Title: Zinc binding alcohol dehydrogenase, domain containing 2 (Zadh2), Mus musculus

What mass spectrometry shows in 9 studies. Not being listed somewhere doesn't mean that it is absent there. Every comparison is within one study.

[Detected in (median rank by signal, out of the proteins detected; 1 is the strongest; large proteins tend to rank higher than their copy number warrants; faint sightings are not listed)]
- paw skin  no. 1800 of 6900 (2 studies, 1700 to 1900)
- MH22a cells  no. 1800 of 6300 (1 study)
- sciatic nerve  no. 2200 of 6800 (2 studies, 1900 to 2500)
- cortical astrocytes  no. 2400 of 6500 (1 study)
- tendon  no. 1400 of 2300 (1 study)
- NSC-34 cells  no. 2800 of 6300 (1 study)
- Hepa 1-6 cells  no. 2300 of 4500 (1 study)
- N9 microglia  no. 2900 of 6300 (1 study)
- somites  no. 4800 of 7500 (1 study)
- posterior presomitic mesoderm  no. 5100 of 7400 (1 study)
- anterior presomitic mesoderm  no. 5200 of 7500 (1 study)

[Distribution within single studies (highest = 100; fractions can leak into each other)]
- kidney 100, liver 85, brain 35

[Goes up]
- allograft tumors of mouse melanoma cells grown in C57BL/6 mice | Ndufs4 knockout vs non-targeting control | 1.5-fold (n=4)

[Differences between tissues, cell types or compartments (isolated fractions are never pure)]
- Mus musculus | kidney vs brain | 2.8-fold higher (n=2)
- Mus musculus | liver vs brain | 2.4-fold higher (n=2)